Hgf (Hepatocyte growth factor), Rattus norvegicus

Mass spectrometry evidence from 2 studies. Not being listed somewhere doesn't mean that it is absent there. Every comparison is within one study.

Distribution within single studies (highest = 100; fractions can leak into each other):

microvascular fragment spheroids 100, angiotumoroids 70, tumor cell spheroids 27

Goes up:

angiotumoroid (tumor cells plus microvascular fragments) vs tumor cell spheroid — angiotumoroids of primary rat breast tumor cells co-cultured with adipose-derived microvascular fragments in low-attachment culture vs spheroids of primary rat breast tumor cells grown in low-attachment culture — 2.4× (n=4)
NHE6 knockout vs wild type — hippocampus of 8.5-month-old male rats — 1.9× (n=7)